**Serine/threonine-protein kinase VRK2 (Vrk2), Mus musculus**

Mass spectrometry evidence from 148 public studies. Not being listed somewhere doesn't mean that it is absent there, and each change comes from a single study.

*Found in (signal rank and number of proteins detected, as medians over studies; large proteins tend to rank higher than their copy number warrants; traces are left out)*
MutuDC cells	no. 1500 of 6400 (1 study)
KP-1 cells	no. 1300 of 3600 (1 study)
splenic red pulp macrophages	no. 1800 of 6400 (1 study)
mini-oocytes	no. 2100 of 6000 (1 study)
J774A.1 cells	no. 2100 of 5900 (1 study)
colon epithelium (Mus musculus with Citrobacter rodentium)	no. 2200 of 6300 (1 study)
induced regulatory T cells	no. 1700 of 3800 (1 study)
KPK cells	no. 1700 of 3700 (1 study)
macrophages	no. 2200 of 5500 (2 studies, 2100 to 2300)
colon	no. 2800 of 8800 (3 studies, 2200 to 5800)
C2C12 cells	no. 2700 of 7200 (1 study)
paw skin	no. 2800 of 6900 (2 studies, 2800 to 2900)
Hoxb8-derived macrophages	no. 2500 of 5100 (2 studies, 2400 to 2600)
B16-F10 cells	no. 3000 of 7400 (1 study)
bone marrow monocytes	no. 2300 of 4100 (1 study)
spinal cord macrophages	no. 3300 of 8400 (1 study)
microglia	no. 3000 of 6700 (6 studies, 2800 to 5200)
bone marrow-derived macrophages	no. 2900 of 6200 (7 studies, 2300 to 3000)
spleen	no. 3300 of 7800 (8 studies, middle half 2900 to 3900)
blood progenitor cells	no. 3400 of 8300 (1 study)
preosteoclasts	no. 2800 of 5600 (1 study)
activated B cells	no. 3400 of 7800 (2 studies, 3300 to 3400)
mast cells	no. 3100 of 6600 (1 study)
cultured microglia	no. 3300 of 7000 (1 study)
colon epithelial cells	no. 3300 of 7300 (2 studies, 2400 to 4200)
round spermatids	no. 3300 of 7000 (1 study)
embryonic fibroblasts	no. 3300 of 6800 (9 studies, middle half 2900 to 3900)
retinal progenitor cells	no. 2700 of 4700 (1 study)
preMegE bone marrow progenitors	no. 2600 of 4200 (1 study)
T cells	no. 3400 of 6800 (2 studies, 3300 to 3400)
IMG microglial cells	no. 3600 of 7700 (2 studies, 3400 to 3800)
spleen B cells	no. 3100 of 5900 (2 studies, 2700 to 3600)
hepatoma cells	no. 3800 of 8600 (1 study)
B cells	no. 3400 of 6800 (2 studies, 2900 to 4000)
fetal liver HSPCs	no. 2500 of 3800 (1 study)
fibroblasts	no. 3300 of 6400 (2 studies, 3000 to 3600)
cytotoxic T cells	no. 3400 of 6600 (5 studies, 2900 to 3700)
kidney	no. 4100 of 9400 (2 studies, 1800 to 6300)
peritoneal macrophages	no. 3500 of 6800 (1 study)
pancreas	no. 3800 of 7900 (1 study)
immortalized bone marrow-derived macrophages	no. 3400 of 6300 (1 study)
blood myeloid cells	no. 3300 of 6000 (1 study)
AML cells	no. 3300 of 5600 (1 study)
CD8+ T cells	no. 3600 of 6800 (10 studies, middle half 3000 to 3900)
bone marrow	no. 3900 of 7600 (2 studies, 3800 to 3900)
liver-recruited macrophages	no. 3000 of 4600 (1 study)
muscle stem cells	no. 3700 of 6900 (1 study)
NIH-3T3 cells	no. 3700 of 6800 (2 studies, 2800 to 4700)
podocytes	no. 3900 of 7400 (1 study)
spermatocytes	no. 3800 of 7000 (1 study)
embryonic stem cells	no. 3600 of 6200 (4 studies, 2500 to 3800)
BMA3.1A7 cells	no. 3500 of 5500 (1 study)
BV-2 cells	no. 4000 of 7100 (2 studies, 3700 to 4200)
MEF cells	no. 3400 of 5100 (1 study)
Ba/F3 cells	no. 3600 of 5700 (1 study)
immortalized macrophages	no. 3400 of 4900 (1 study)
intestinal epithelial cells	no. 4100 of 7300 (1 study)
RAW264.7 cells	no. 3500 of 5300 (3 studies, 3100 to 3600)
lung adenocarcinoma cells	no. 3600 of 5500 (1 study)
CD4+ T cells	no. 4200 of 7200 (4 studies, 1900 to 4300)
gastruloids	no. 3700 of 5500 (1 study)
primary myoblasts	no. 3800 of 6000 (1 study)
pluripotent stem cells	no. 4200 of 7000 (1 study)
lung fibroblasts	no. 4200 of 7100 (1 study)
gonadal white adipocytes	no. 4400 of 7600 (1 study)
bone marrow inflammatory monocytes	no. 4300 of 6700 (1 study)
thymus	no. 4700 of 7900 (2 studies, 4400 to 5000)
liver	no. 4700 of 7900 (8 studies, middle half 4000 to 5300)
hematopoietic progenitor cells	no. 4300 of 6600 (1 study)
Th2 cells	no. 4500 of 7200 (2 studies, 4500 to 4600)
γδT17 cells	no. 4200 of 6100 (1 study)
ML-1 cells	no. 4700 of 7000 (1 study)
spermatogonia	no. 4800 of 7300 (1 study)
lymph node T cells	no. 4800 of 7000 (1 study)
lung	no. 5600 of 9100 (3 studies, 1600 to 6000)
glomeruli	no. 5900 of 9700 (1 study)
MIN6 cells	no. 5600 of 8300 (1 study)
Hepa 1-6 cells	no. 5400 of 7800 (1 study)
visceral adipose tissue	no. 5800 of 8700 (1 study)
subcutaneous adipose tissue	no. 5900 of 8700 (1 study)
testis	no. 6600 of 9500 (2 studies, 5900 to 7400)

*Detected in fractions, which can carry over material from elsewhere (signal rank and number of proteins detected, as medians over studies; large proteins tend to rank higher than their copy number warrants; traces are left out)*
C2C12 cells, nucleus	no. 580 of 5800 (1 study)
brain endothelial cells, extracellular vesicles	no. 860 of 4900 (1 study)
bone marrow, membranes	no. 1300 of 8500 (1 study)
pluripotent stem cells, chromatin	no. 1400 of 5600 (1 study)
embryonic stem cells, chromatin	no. 1700 of 7900 (1 study)

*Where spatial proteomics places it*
nucleus	RAW264.7 cells
endoplasmic reticulum and golgi apparatus	E14TG2a cells

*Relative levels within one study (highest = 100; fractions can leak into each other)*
microglia 100, cultured microglia 76, BV-2 cells 47
fractions of neural stem cells: nucleus 100, whole 55, cytosol 31

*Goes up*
decellularized extracellular matrix of colon from mice | DSS colitis day 80 vs healthy | 1.8× (n=5)
mouse embryonic fibroblasts and early iPSC colonies during reprogramming with Yamanaka factors | CYLD-deficient vs wild-type, day 4 of reprogramming | 1.6× (n=3)
46C mouse embryonic stem cells | 2i + LIF medium vs serum + LIF medium | 1.8× (n=2)
mouse embryonic stem cell-derived gastruloids | 120 h vs 0 h | 2× (n=3)
immortalized mouse macrophages (wild type) | LPS (6 h) vs untreated | 1.8× (n=3)
immortalized mouse macrophages (wild type) | LPS (24 h) vs untreated | 1.9× (n=3)
liver of male C57BL/6 mice | CCl4 vs olive oil control | 1.4× (n=3)
liver of mice | advanced NASH (fibrotic) vs normal | 1.9× (n=8)
cytoplasmic fraction of livers from 3-month-old C57BL/6 mice | hepatocyte-specific Atg7 knockout vs control | 2.4×
lung tissue of mice | bleomycin vs saline, in Vcan heterozygous mice | quantified only in Vcan+/- bleomycin (n=3)
macrophages differentiated in culture from mouse Hoxb8 progenitors with M-CSF | LPS (100 ng/ml, 24 h) vs untrained | 1.6× (n=4)
macrophages differentiated in culture from mouse Hoxb8 progenitors with M-CSF | poly(I:C) (10 µg/ml, 24 h) vs untrained | 1.9× (n=4)
phagosomes isolated from RAW264.7 mouse macrophages | IFN-γ activation vs resting | 3.8× (n=3)
right ventricle of mice | Pkp2 conditional knockout vs control | 1.3× (n=5)

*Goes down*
primary B cells from mouse lymph nodes | activated vs naive | 1.8× (n=3)
primary CD4+ T cells from mice transduced with an empty vector | CD3/CD28 activation for 48 h vs non-stimulated, empty vector | 1.7× (n=4)
mouse embryonic stem cells (E14TG2a) differentiated towards epiblast-like cells | 48 h of epiblast-like cell induction vs untreated | 1.7× (n=4)
mouse Hepa1-6 hepatoma cells | 6-AN/Cys@ZIF-8 (24 h) vs untreated | 1.6× (n=4)
mini-gut organoids grown from mouse Lgr5+ intestinal stem cells in Matrigel | differentiated enterocyte-like state (Wnt inhibition with IWP-2) vs crypt-like state (Wnt stimulation with CHIR99021) | 2× (n=3)
mini-gut organoids grown in Matrigel from mouse Lgr5+ intestinal stem cells | differentiated (Wnt inhibition, IWP-2) vs crypt-like (Wnt stimulation, CHIR99021) | 2× (n=3)
kidney of C57BL/6J mice | 4 weeks vs 1 week of age | 1.9× (n=10)
sorted male germ cells from mouse testis | round spermatids vs late diplotene spermatocytes | 1.5× (n=3)

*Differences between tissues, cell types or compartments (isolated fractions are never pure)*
mouse neural stem cells | nucleus vs whole cell input | 1.8× higher (n=4)
mouse neural stem cells | nucleus vs cytosol | 3.1× higher (n=4)